# Zea mays Heat shock protein 90-2 (ZEAMMB73_Zm00001d031332) [A0A1D6KID1]

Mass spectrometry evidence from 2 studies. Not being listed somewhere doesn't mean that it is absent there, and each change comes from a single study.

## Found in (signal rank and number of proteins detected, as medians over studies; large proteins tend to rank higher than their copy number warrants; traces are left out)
• embryo	#130 of 1700 (1 study)
• callus	#640 of 1400 (1 study)
• leaf	#1000 of 1700 (1 study)

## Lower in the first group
• callus induced from immature embryo (one month) vs immature embryo, in callus induced in culture from immature zygotic embryos of maize Tuxpeño VS-535 vs immature zygotic embryos of maize Tuxpeño VS-535: 4.2-fold (n=3)
• callus induced from mature embryo (one month) vs mature embryo, in callus induced in culture from mature zygotic embryos of maize Tuxpeño VS-535 vs mature zygotic embryos of maize Tuxpeño VS-535: 2.7-fold (n=3)
• mature embryo vs immature embryo, in mature zygotic embryos of maize Tuxpeño VS-535 vs immature zygotic embryos of maize Tuxpeño VS-535: 1.6-fold (n=3)